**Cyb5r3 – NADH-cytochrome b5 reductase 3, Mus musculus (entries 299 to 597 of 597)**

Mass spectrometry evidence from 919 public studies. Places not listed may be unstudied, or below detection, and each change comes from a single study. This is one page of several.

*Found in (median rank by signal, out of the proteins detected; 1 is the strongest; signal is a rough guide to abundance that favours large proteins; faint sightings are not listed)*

- ventral tegmental area [no. 880 of 3200 (1 study)]
- spermatogonia [no. 1200 of 5900 (2 studies, 580 to 1800)]
- Ba/F3 cells [no. 1100 of 4900 (3 studies, 820 to 1100)]
- Purkinje cells [no. 810 of 2600 (1 study)]
- BMA3.1A7 cells [no. 1200 of 5500 (1 study)]
- retina [no. 980 of 3800 (14 studies, middle half 700 to 1100)]
- lens fiber cells [no. 770 of 2300 (1 study)]
- dentate gyrus granule cell layer [no. 980 of 3700 (1 study)]
- skeletal muscle fibers [no. 660 of 1700 (2 studies, 460 to 850)]
- inhibitory forebrain neurons [no. 1000 of 3800 (1 study)]
- muscle satellite cells [no. 870 of 2700 (1 study)]
- nucleus accumbens [no. 740 of 1900 (3 studies, 670 to 860)]
- colon tuft cells [no. 500 of 830 (1 study)]
- activated T cells [no. 830 of 2300 (1 study)]
- ventral mesencephalon [no. 680 of 1500 (1 study)]
- Th17 cells [no. 1200 of 4600 (2 studies, 580 to 1800)]
- Th2 cells [no. 1500 of 7200 (2 studies, 1500 to 1600)]
- synovial fluid cells [no. 1000 of 3100 (1 study)]
- neural retina [no. 1400 of 6200 (2 studies, 820 to 2000)]
- cytotoxic T cells [no. 1500 of 6600 (5 studies, 1100 to 1800)]
- blood plasma [no. 560 of 960 (3 studies, 240 to 670)]
- peripheral nerve [no. 990 of 2900 (1 study)]
- caudate putamen [no. 710 of 1500 (1 study)]
- blood progenitor cells [no. 1700 of 8300 (1 study)]
- activated CD4+ T cells [no. 1300 of 4600 (2 studies, 1100 to 1500)]
- leukemia stem cells [no. 1500 of 6100 (2 studies, 920 to 2000)]
- medial forebrain bundle [no. 760 of 1500 (1 study)]
- cecal submucosal edema [no. 900 of 2100 (1 study)]
- immortalized bone marrow-derived macrophages [no. 1400 of 4800 (4 studies, 150 to 2400)]
- T-cell blasts [no. 1400 of 4100 (1 study)]
- renal proximal tubule cells [no. 980 of 2000 (1 study)]
- bone marrow monocytes [no. 1400 of 4100 (1 study)]
- quadriceps muscle [no. 1300 of 3100 (3 studies, 540 to 1300)]
- activated splenocytes [no. 1700 of 5000 (1 study)]
- abscess interface (Mus musculus with Staphylococcus aureus) [no. 1100 of 2200 (1 study)]
- bone marrow pro/pre-B cells [no. 1600 of 4200 (1 study)]
- blood basophils [no. 1500 of 3700 (1 study)]
- naive CD8+ T cells [no. 1700 of 4700 (2 studies, 1000 to 2400)]
- naive CD4+ T cells [no. 1600 of 3800 (3 studies, 660 to 2000)]
- bone marrow neutrophils [no. 1700 of 4000 (3 studies, 1400 to 1900)]
- Hoxb8-FL cells [no. 1300 of 2600 (1 study)]
- pre-B cells [no. 1500 of 3100 (1 study)]
- Hoxb8-derived neutrophils [no. 1700 of 3900 (1 study)]
- saliva [no. 1400 of 2700 (1 study)]
- kidney abscess (Mus musculus with Staphylococcus aureus) [no. 1200 of 2100 (1 study)]
- blood myeloid cells [no. 2100 of 6000 (1 study)]
- induced regulatory T cells [no. 1700 of 3800 (1 study)]
- motor cortex [no. 1300 of 2100 (1 study)]
- bone marrow inflammatory monocytes [no. 2400 of 6700 (1 study)]
- Hoxb8 progenitor cells [no. 2200 of 4800 (1 study)]
- preMegE bone marrow progenitors [no. 2200 of 4200 (1 study)]
- midbrain [no. 2400 of 5100 (1 study)]
- preCFU-E bone marrow progenitors [no. 2600 of 4400 (1 study)]

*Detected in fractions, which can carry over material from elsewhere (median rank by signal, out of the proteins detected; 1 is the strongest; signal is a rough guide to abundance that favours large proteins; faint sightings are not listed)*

- brain microvessels, microvascular fragments [no. 32 of 9100 (1 study)]
- lung, extracellular vesicles [no. 30 of 2600 (1 study)]
- GT1-7 cells, light organelle pellet [no. 37 of 3500 (1 study)]
- small intestinal epithelial cells, membranes [no. 62 of 6400 (1 study)]
- hepatic stellate cells, membranes [no. 49 of 3900 (1 study)]
- adipocytes, extracellular vesicles [no. 42 of 1800 (1 study)]
- Neuro-2a cells, soluble fraction [no. 36 of 1300 (1 study)]
- intestinal organoids, mitochondria [no. 63 of 2700 (1 study)]
- spleen, integral membranes [no. 58 of 2200 (1 study)]
- GT1-7 cells, mitochondria [no. 74 of 3400 (1 study)]
- mesothelial cells, membranes [no. 99 of 6000 (1 study)]
- tail tendon, soluble fraction [no. 70 of 2600 (1 study)]
- C2C12 cells, cytoplasm [no. 120 of 6900 (1 study)]
- dental epithelium, cytoplasm [no. 40 of 790 (1 study)]
- intestine, integral membranes [no. 63 of 1900 (1 study)]
- liver, mitochondria [no. 67 of 1500 (8 studies, middle half 60 to 86)]
- liver, membranes [no. 100 of 3500 (1 study)]
- urinary bladder, integral membranes [no. 77 of 1800 (1 study)]
- lung, integral membranes [no. 88 of 2200 (1 study)]
- sciatic nerve, myelin [no. 62 of 1000 (1 study)]
- placenta, extracellular vesicles [no. 69 of 1200 (1 study)]
- embryonic fibroblasts, membranes [no. 120 of 3700 (1 study)]
- kidney, integral membranes [no. 100 of 1700 (1 study)]
- splenic dendritic cells, intracellular compartment [no. 100 of 1500 (1 study)]
- gonadal white adipocytes, culture medium [no. 230 of 6900 (1 study)]
- cortical neuron soma, soma [no. 210 of 5800 (1 study)]
- lung, nuclear extract [no. 240 of 7400 (1 study)]
- liver, nuclear extract [no. 230 of 6500 (1 study)]
- tail tendon, high salt/SDS extract [no. 110 of 1100 (1 study)]
- liver, cytoplasm [no. 270 of 6600 (1 study)]
- brown adipocytes, mitochondria [no. 190 of 3200 (1 study)]
- primary hepatocytes, insoluble fraction [no. 160 of 2200 (1 study)]
- primary myoblasts, cytoplasm [no. 210 of 3800 (1 study)]
- testis, extracellular vesicles [no. 80 of 500 (1 study)]
- cortical neuron neurites, neurites [no. 260 of 4500 (1 study)]
- bone marrow-derived macrophages, phagosomes [no. 190 of 2100 (1 study)]
- lung, soluble fraction [no. 180 of 1900 (1 study)]
- splenic dendritic cells, plasma membrane [no. 160 of 1400 (1 study)]
- liver, extracellular matrix [no. 270 of 2800 (1 study)]
- bone marrow, membranes [no. 470 of 8500 (1 study)]
- J774 macrophages, light membranes [no. 280 of 3100 (1 study)]
- gastrocnemius muscle, soluble fraction [no. 340 of 4300 (1 study)]
- stem cells, chromatin [no. 340 of 4300 (1 study)]
- pancreas, extracellular matrix-enriched fraction [no. 190 of 1200 (1 study)]
- dental epithelium, nucleus [no. 240 of 2000 (1 study)]
- C2C12 cells, nucleus [no. 410 of 5800 (1 study)]
- heart, integral membranes [no. 180 of 1100 (1 study)]
- lung, insoluble fraction [no. 250 of 2000 (1 study)]
- skeletal muscle, integral membranes [no. 190 of 1100 (1 study)]
- RAW264.7 cells, phagosomes [no. 300 of 2800 (1 study)]
- kidney, extracted fraction [no. 280 of 2300 (1 study)]
- heart, membranes [no. 380 of 3800 (2 studies, 370 to 380)]
- hippocampus, autophagic vesicles [no. 270 of 1800 (1 study)]
- forebrain, integral membranes [no. 290 of 1900 (1 study)]
- dermal microvascular endothelial cells, extracellular vesicles [no. 390 of 3300 (1 study)]
- frontal cortex, synaptosomes [no. 370 of 3000 (1 study)]
- heart, mitochondria [no. 280 of 1700 (4 studies, 260 to 330)]
- kidney, mitochondria [no. 230 of 1100 (2 studies, 180 to 290)]
- embryonic fibroblasts, chromatin gradient fraction 2 [no. 310 of 1900 (1 study)]
- embryonic stem cells, nuclear extract [no. 440 of 3800 (1 study)]
- pancreas, soluble fraction [no. 460 of 4000 (1 study)]
- Neuro-2a cells, insoluble fraction [no. 210 of 800 (1 study)]
- 3T3-J2 fibroblasts, culture medium [no. 240 of 1100 (1 study)]
- liver, post-nuclear supernatant [no. 460 of 3800 (1 study)]
- striatum, synaptosomes [no. 660 of 7800 (1 study)]
- small intestinal epithelial cells, cytosol [no. 520 of 4900 (1 study)]
- skeletal muscle, soluble fraction [no. 420 of 3100 (1 study)]
- liver, nucleus [no. 400 of 2800 (1 study)]
- brown adipose tissue, mitochondria [no. 270 of 1100 (7 studies, 160 to 340)]
- reprogrammed hepatocytes, culture medium [no. 330 of 1700 (1 study)]
- embryonic stem cells, nucleus [no. 670 of 6700 (1 study)]
- hippocampus, P2 membrane fraction [no. 440 of 2900 (1 study)]
- liver, extracellular vesicles [no. 310 of 1400 (1 study)]
- primary hepatocytes, culture medium [no. 450 of 2900 (1 study)]
- embryonic fibroblasts, chromatin gradient fraction 4 [no. 370 of 1900 (1 study)]
- retina, membranes [no. 440 of 2600 (2 studies, 310 to 570)]
- cerebral cortex, synaptoneurosomes [no. 660 of 5500 (2 studies, 490 to 820)]
- striatum, synaptic mitochondria [no. 300 of 1000 (1 study)]
- brain, synaptic vesicles [no. 540 of 3100 (1 study)]
- neocortex, polysomes [no. 450 of 2000 (1 study)]
- striatum synaptosomes, synaptosomes [no. 510 of 2500 (1 study)]
- brain, mitochondria [no. 500 of 2400 (3 studies, 300 to 530)]
- MC3T3-E1 cells, matrix vesicles [no. 430 of 1600 (1 study)]
- brain, synaptoneurosomes [no. 710 of 4300 (1 study)]
- cerebral cortex, synaptosomes [no. 870 of 6400 (2 studies, 830 to 910)]
- striatum, synaptic membranes [no. 560 of 2700 (2 studies, 500 to 630)]
- kidney, nuclear extract [no. 930 of 7200 (1 study)]
- embryonic stem cells, cytosol [no. 660 of 3300 (1 study)]
- hippocampus, synaptosomes [no. 720 of 3900 (6 studies, 430 to 810)]
- brain and spinal cord, myelin [no. 760 of 4400 (1 study)]
- 9091 pancreatic cancer cells, culture medium [no. 610 of 2700 (1 study)]
- brain, membranes [no. 740 of 3900 (3 studies, 560 to 800)]
- cortical neurons, membranes [no. 540 of 1900 (1 study)]
- brain, synaptosomes [no. 520 of 1800 (1 study)]
- iKras PDAC cells, OOPS organic phase [no. 640 of 2600 (1 study)]
- synaptosomes [no. 680 of 3000 (1 study)]
- iKras PDAC cells, RNA-bound proteins (OOPS interface) [no. 650 of 2600 (1 study)]
- hepatic stellate cells, cytosol [no. 720 of 3100 (1 study)]
- neocortex, 80S ribosomes [no. 610 of 2200 (1 study)]
- hippocampus, FACS-sorted mossy fiber synaptosomes [no. 670 of 2400 (1 study)]
- brain endothelial cells, extracellular vesicles [no. 1000 of 4900 (1 study)]
- MH-S cells, extracellular vesicles [no. 930 of 4300 (1 study)]
- inferior colliculus, synaptosome-enriched P2 fraction [no. 1000 of 4700 (1 study)]
- prefrontal cortex, synaptic membranes [no. 810 of 3100 (1 study)]
- E0771 LM2 cells, plasma membrane [no. 860 of 3300 (1 study)]
- spinal cord, insoluble fraction [no. 960 of 3800 (1 study)]
- retina outer nuclear layer, outer nuclear layer [no. 900 of 3200 (1 study)]
- pluripotent stem cells, chromatin [no. 1300 of 5600 (1 study)]
- heart left ventricle, soluble fraction [no. 1100 of 3800 (1 study)]
- bone marrow, cytoplasm [no. 1600 of 8000 (1 study)]
- embryonic stem cells, chromatin [no. 1800 of 7900 (1 study)]
- cerebral cortex, cytosol [no. 1900 of 8200 (1 study)]
- hippocampus, cytosol [no. 2000 of 7800 (1 study)]

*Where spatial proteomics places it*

- endoplasmic reticulum and golgi apparatus [E14TG2a cells]

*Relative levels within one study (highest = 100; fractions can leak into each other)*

- liver mitochondria 100, kidney mitochondria 12, brown adipose tissue mitochondria 9, heart mitochondria 2
- right atrium 100, left atrium 82, left ventricle 53, right ventricle 48
- mesangial cells 100, podocytes 44, glomerular endothelial cells 24
- liver 100, kidney 33, brain 18
- intestinal villus 100, intestinal smooth muscle 46, intestinal crypt (Paneth cell-enriched) 28
- lung 100, kidney 81, spleen 16
- 4-cell embryo 100, late 2-cell embryo 94, MII oocytes 90, late 1-cell embryo 85, down to blastocyst 43
- tendon 100, muscle-tendon junction 37, skeletal muscle 31
- cultured microglia 100, microglia 41, BV-2 cells 39
- liver 100, kidney 41, brain 24
- lung 100, gonadal adipose tissue 82, liver 79, subcutaneous white adipose tissue 67, down to skeletal muscle 12
- sciatic nerve 100, dorsal root ganglion 69, paw skin 59, dorsal spinal cord 38
- fractions of neural stem cells: nucleus 100, whole 86, cytosol 33
- fractions of 4T1 cells: 2800 g pellet 100, blebbisomes 41, large extracellular vesicles 33, motile vesicles 13, down to small extracellular vesicles 4

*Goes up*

- splenic follicular B cells from mice, sorted and activated in culture with anti-IgM and IL-4 for 24 h; Myc knockout vs control: 1.7× (n=3)
- single pre-implantation mouse embryos; FOXO inhibitor vs none, both under mTOR inhibitor for 5 days: 1.6× (n=4)
- corpus callosum of mice; lysolecithin lesion at 7 dpi vs no injection: 1.6× (n=4)
- corpus callosum of mice; lysolecithin lesion at 14 dpi vs no injection: 1.6× (n=5)
- mouse embryonic fibroblasts and early iPSC colonies during reprogramming with Yamanaka factors; CYLD-deficient vs wild-type, day 3 of reprogramming: 1.6× (n=3)
- mouse embryonic fibroblasts and early iPSC colonies during reprogramming with Yamanaka factors; CYLD-deficient vs wild-type, day 4 of reprogramming: 1.5× (n=3)
- mouse EPP2 pancreatic cancer cells with doxycycline-induced Cas9; Ctu1 knockout vs control, both with 50 nM rapamycin: 1.7× (n=5)
- mouse EPP2 pancreatic cancer cells with doxycycline-induced Cas9; Elp3 knockout vs control, both with 50 nM rapamycin: 1.7× (n=5)
- mouse EPP2 pancreatic cancer cells with doxycycline-induced Cas9; 50 nM rapamycin (40 h) vs DMSO in Ctu1 knockout cells: 1.8× (n=5)
- mouse EPP2 pancreatic cancer cells with doxycycline-induced Cas9; 50 nM rapamycin (40 h) vs DMSO in Elp3 knockout cells: 1.6× (n=5)
- hearts of 26-day-old Bud23 fl/fl mice; Bud23 knockout (Mck-Cre) vs Cre-negative littermate control: 1.5× (n=3)
- ultrapure mitochondria isolated from hearts of 11-week-old mice; Ssbp1 knockout vs control: 2.2× (n=5)
- ultrapure mitochondria isolated from hearts of 17-week-old mice; Ssbp1 knockout vs control: 2.9× (n=5)
- heart tissue of mice; heterozygous Chchd10 mutant knock-in vs wild type: 1.7× (n=4)
- mitochondria isolated from hearts of adult mice; TAC-induced heart failure vs sham: 1.7× (n=5)
- Percoll-purified mitochondria from hearts of mice; Polrmt knockout vs control: 1.6× (n=9)
- Percoll-purified mitochondria from hearts of mice; Tfam knockout vs control: 3× (n=2)
- Percoll-purified mitochondria from hearts of mice; Mterf4 knockout vs control: 4× (n=4)
- Percoll-purified mitochondria from hearts of mice; Lrpprc knockout vs control: 2.5× (n=3)
- hearts of mice; AAV wild-type Rbm20 vs PBS, in wild-type mice: 1.7× (n=4)
- hearts of mice; Rbm20-R636Q homozygous (DCM) vs wild type, both given PBS: 1.4× (n=4)
- left ventricular cardiac tissue of six-month-old mice; desmin knock-out vs wild type: 1.6× (n=5)
- mouse HL-1 cardiomyocyte cells; hypoxia (10% O2) 48 h vs normoxia: 1.7× (n=3)
- neutrophils differentiated from mouse Hoxb8 cells for 4 days vs mouse Hoxb8 cell-derived progenitors, before differentiation; day 4 neutrophils vs day 0 progenitors, control cells: 1.6× (n=3)
- mini-gut organoids grown from mouse Lgr5+ intestinal stem cells in Matrigel; differentiated enterocyte-like state (Wnt inhibition with IWP-2) vs crypt-like state (Wnt stimulation with CHIR99021): 3.9× (n=3)
- mini-gut organoids grown in Matrigel from mouse Lgr5+ intestinal stem cells; differentiated (Wnt inhibition, IWP-2) vs crypt-like (Wnt stimulation, CHIR99021): 3.8× (n=3)
- kidney of C57BL/6J mice; 4 weeks vs 1 week of age: 1.6× (n=10)
- liver of C57BL/6J mice; 4 weeks vs 1 week of age: 1.7× (n=10)
- cytoplasmic fraction of livers from 3-month-old C57BL/6 mice; hepatocyte-specific Atg7 knockout vs control: 1.9×
- cytoplasmic fraction of livers from 3-month-old C57BL/6 mice; hepatocyte Atg7 knockout with p62 S351A vs control: 1.8×
- quiescent primary lung fibroblasts from mice, grown to confluence in culture; 32 °C vs 37 °C, both in 350 mOsm/l medium: 1.4× (n=2)
- mouse lung tumor-derived cells expressing Eml4-Alk variant 1; brigatinib vs DMSO: 2.6× (n=4)
- oocytes isolated from mouse ovaries; postnatal day 15 vs day 10: 1.7× (n=6)
- islets of Langerhans from young adult mice; beta-cell Atg7 knockout vs littermate control: 1.8× (n=3)
- primary hepatocytes isolated from liver of adult male C57BL/6NTac mice and 2D-cultured vs liver of adult male C57BL/6NTac mice; 24 h 2D culture of primary hepatocytes vs whole liver: 6.8× (n=8)
- primary myoblasts isolated from mouse gastrocnemius muscle and expanded in culture; ERK inhibitor (24 h) vs DMSO: 1.5× (n=3)
- phagosomes isolated from RAW264.7 mouse macrophages; IFN-γ activation vs resting: 3.2× (n=3)
- retinas of young adult C57BL/6J mice raised in the dark until P28 then in cyclic light; rd10 retinal degeneration vs wild type: 1.5× (n=6)
- laser-microdissected type I fibers of soleus and tibialis anterior muscle from mice; homozygous R349P desmin knock-in vs wild type, type I fibers: 2.6× (n=3)
- subcutaneous white adipose tissue of adult male C57BL/6 mice; high-fat diet vs control diet: 1.6× (n=6)
- subcutaneous white adipose tissue of male C57BL/6J mice; cold (5 °C) vs thermoneutral (30 °C), 3 weeks: 1.8× (n=5)
- murine T cells; hypoxia vs normoxia, wild type: 1.7× (n=4)
- testes of adult mice; Mov10l1 conditional knockout vs littermate control: 2.1× (n=5)
- in vitro polarised CD4+ T cells from spleen and lymph nodes of mice; HDAC1 knockout vs wild type, under classical Th2 polarisation: 1.3× (n=4)

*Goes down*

- conditioned medium of lethally irradiated mouse 3T3-J2 fibroblast feeder cells; low-quality vs standard-quality feeder layer, medium at 6 h: 2× (n=3)
- secreted proteins in concentrated culture supernatant of mouse 9091 pancreatic cancer cells; trametinib plus nintedanib (3 days) vs untreated: 2.3× (n=3)
- splenic CD23+ B cells from mice, purified and stimulated in vitro; TLR9 ligand added vs none, in wild-type B cells stimulated with anti-IgM and anti-CD40: 1.5× (n=4)
- splenic CD23+ B cells from mice, purified and stimulated in vitro; TLR9 ligand added vs none, in Rock1 knockout B cells stimulated with anti-IgM and anti-CD40: 1.4× (n=4)
- blastocysts from C57BL/6J female x PWK/PhJ male mice, cultured in vitro from 8-cell embryos vs full-grown oocytes of C57BL/6J female mice; blastocyst vs full-grown oocyte: 2.4× (n=2)
- CD8+ T cells from wild-type mice; CD3/CD28 stimulation for 48 h vs not stimulated, Foxk1 knockout: 2.2× (n=4)
- decellularized extracellular matrix of colon from mice; DSS colitis day 10 vs healthy: 1.6× (n=5)
- EpCAM+ colonic epithelial cells sorted from distal colon of C57BL/6 mice; wild-type C. rodentium-attached cells (6 dpi) vs uninfected: 1.4× (n=3)
- astrocytes cultured from postnatal cerebral cortex of C57BL/6J mice; EGF + bFGF vs bFGF alone (10-day culture): 1.6× (n=4)
- mouse embryonic fibroblasts and early iPSC colonies during reprogramming with Yamanaka factors; day 3 vs day 0 of reprogramming, wild-type: 1.5× (n=3)
- mouse embryonic fibroblasts and early iPSC colonies during reprogramming with Yamanaka factors; day 3 vs day 0 of reprogramming, CYLD-deficient: 1.7× (n=3)
- epididymal visceral white adipose tissue of mice; 8 weeks high-fat diet vs 8 weeks regular chow: 1.5× (n=5)
- epididymal visceral white adipose tissue of mice; 4 weeks high-fat diet then 4 weeks chow vs 8 weeks regular chow: 1.7× (n=5)
- mouse embryonic stem cell-derived gastruloids; 72 h vs 0 h: 1.8× (n=3)
- mouse embryonic stem cell-derived gastruloids; 96 h vs 0 h: 1.7× (n=3)
- mouse embryonic stem cell-derived gastruloids; 120 h vs 0 h: 1.6× (n=3)
- mitochondria isolated from hearts of mice; intermittent time-restricted feeding vs ad libitum feeding, in wild type: 2× (n=4)
- immortalized mouse macrophages (wild type); LPS (6 h) vs untreated: 1.5× (n=3)
- intestinal epithelial cells isolated from the colon of mice; wild-type Citrobacter rodentium infection vs uninfected: 1.3× (n=2)
- liver of adult male C57BL/6J mice; high-fat diet alternating with ketogenic diet vs high-fat diet alone: 1.9× (n=2)
- peptidisc membrane protein library from liver of mice; high-fat diet with ethanol in drinking water vs untreated: 2.4× (n=3)
- liver of mice; long-acting glucagon analogue vs vehicle, chow diet: 1.7× (n=4)
- tumor interstitial fluid from lungs of adult mice; R3327-5'A cell injection (lung metastases) vs PBS injection: 2.9× (n=5)
- oocyte-like cells (mini-oocytes) induced in culture from mouse embryonic stem cells vs fully grown oocytes collected from ovaries of mice; 4F mini-oocytes (day 21) vs in vivo fully grown oocytes: 3.2× (n=3)
- oocyte-like cells (mini-oocytes) induced in culture from mouse embryonic stem cells vs fully grown oocytes collected from ovaries of mice; 8F mini-oocytes (day 21) vs in vivo fully grown oocytes: 1.6× (n=3)
- purified monocytic myeloid-derived suppressor cells differentiated ex vivo from bone marrow of C57BL/6 mice vs ex vivo differentiated bone marrow-derived myeloid cells of C57BL/6 mice cultured in B16F0-MCSF conditioned medium; monocytic MDSC vs TAM: 2.5× (n=3)
- back skin of adult mice; imiquimod with vehicle gel vs vehicle gel only: 1.6× (n=6)
- superior mesenteric artery of 14-week-old mice; smooth muscle-specific LRP1 knockout vs wild type: 2.5× (n=4)
- tears of adult female mice; corneal abrasion (18 h) vs basal, in Pax6+/+ mice: 1.5× (n=5)

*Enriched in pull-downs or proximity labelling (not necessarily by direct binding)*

- streptavidin pull-downs of biotinylated proteins from BV-2 mouse microglia expressing TurboID alone vs streptavidin pull-downs of biotinylated proteins from untransduced BV-2 mouse microglia; TurboID-expressing cells vs untransduced cells, both with biotin and PBS: 2.3× (n=3)
- anti-FLAG pull-downs from mouse embryonic fibroblasts; HDAC1-FLAG pull-down vs control pull-down: 9.5× (n=4)
- EU-RNA click-chemistry pull-downs from mouse embryonic stem cells; EU-labelled vs no-EU control, 2 h of NANOG degradation: quantified only in EU 2 h (n=3)
- immunoprecipitates from liver nuclear extracts of mice; anti-PER2 immunoprecipitation vs IgG control, wild-type extract: 4.3× (n=2)
- immunoprecipitates from liver nuclear extracts of mice; anti-PER2 immunoprecipitation from wild-type vs Per1/2 knockout extract: 4.7× (n=2)
- streptavidin pull-downs from mouse N2a cells stably expressing myc-APEX2-CCNF; APEX2-CCNF biotinylation with biotin-phenol vs without biotin-phenol: 3.6× (n=3)
- sciatic nerve axoplasm of mice, pulled down with biotinylated RNA; B2 SINE 5' fragment RNA pull-down vs biotin-only pull-down: 3.7× (n=3)
- sciatic nerve axoplasm of mice, pulled down with biotinylated RNA; B2 SINE 3' fragment RNA pull-down vs biotin-only pull-down: 3.3× (n=3)

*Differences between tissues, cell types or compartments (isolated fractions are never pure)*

- extracellular vesicles from mouse 4T1 breast cancer cells; MoVes vs small EVs: 3.8× higher (n=3)
- extracellular vesicles from mouse 4T1 breast cancer cells; MoVes vs large EVs: 2.8× lower (n=3)
- Mus musculus; brain capillary fraction vs whole brain lysate: 2.9× higher (n=4)
- Mus musculus; isolated brain endothelial cells vs full brain tissue: 4.8× higher (n=4)
- Mus musculus; GFP-positive interneurons vs GFP-negative cells, both sham: 2.3× lower (n=6)
- Mus musculus; dorsal spinal cord vs dorsal root ganglia: 1.8× lower (n=6)
- Mus musculus mitochondria; heart vs brown adipose tissue: 3.3× lower (n=5)
- Mus musculus; heart vs skeletal muscle: 1.8× higher (n=4)
- laser-capture microdissected regions of mouse small intestine; crypt region (Paneth cell-enriched) vs villi: 3.6× lower (n=3)
- Mus musculus mitochondria; kidney vs liver: 8.1× lower (n=5)
- Mus musculus; kidney vs brain: 1.8× higher (n=2)
- Mus musculus; kidney vs brain: 1.7× higher (n=2)
- Mus musculus nuclear extract; kidney vs liver, ZT4: 4.8× lower (n=3)
- Mus musculus nuclear extract; kidney vs liver, ZT7: 3.6× lower (n=3)
- Mus musculus nuclear extract; kidney vs liver, ZT10: 8.1× lower (n=3)
- Mus musculus; Lgr5-high cells vs Lgr5-low cells: 1.8× lower (n=12)
- Mus musculus mitochondria; liver vs heart: 40× higher (n=5)
- Mus musculus; liver vs kidney: 1.6× higher (n=4)
- Mus musculus; liver vs brain: 5.6× higher (n=2)
- Mus musculus liver; pericentric heterochromatin vs whole nuclei, liver: 8.4× lower (n=3)
- Mus musculus; liver vs brain: 4.1× higher (n=2)
- Mus musculus nuclear extract; lung vs liver, ZT10: 2.1× lower (n=3)
- Mus musculus; mesangial cells vs endothelial cells: 3.8× higher (n=5)
- mouse neural stem cells; nucleus vs cytosol: 3× higher (n=4)
- Mus musculus; podocytes vs endothelial cells: 1.8× higher (n=5)
- heart tissue of mice; right atrium vs right ventricle: 2.1× higher (n=3)
- Mus musculus T-cell blasts; TIS vs parental cell lysate: 2.8× lower (n=3)
- Mus musculus T-cell blasts; exosomes vs parental cell lysate: 2× lower (n=3)
- Mus musculus T-cell blasts; TIS vs parental cell lysate: 2.7× lower (n=3)
- Mus musculus T-cell blasts; exosomes vs parental cell lysate: 2.2× lower (n=3)
- soleus muscle of mice, dissected into parts; tendon vs central muscle: 3.3× higher (n=4)
- soleus muscle of mice, dissected into parts; tendon vs muscle-tendon junction: 2.2× higher (n=4)
- Mus musculus; thymus vs spleen: quantified only in spleen (n=3)

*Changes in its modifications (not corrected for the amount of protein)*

- S230 phosphorylation (Q9DCN2): ULK1/ULK2 double knockout mouse embryonic fibroblasts; human ULK1 re-expression vs vector control, both starved in HBSS: 4.3× higher (n=5)
- S54 phosphorylation (Q9DCN2): quiescent primary lung fibroblasts from mice, grown to confluence in culture; 32 °C vs 37 °C, both in 350 mOsm/l medium: 3.1× higher (n=2)
- T57 phosphorylation (Q9DCN2): quiescent primary lung fibroblasts from mice, grown to confluence in culture; 32 °C vs 37 °C, both in 350 mOsm/l medium: 2.2× higher (n=2)
- Y43 phosphotyrosine (Q9DCN2): mouse NMuMG mammary epithelial cells stably expressing the indicated construct; Fgfr2 lacking exon 18 vs full-length Fgfr2: quantified only in Fgfr2-dE18 (n=3)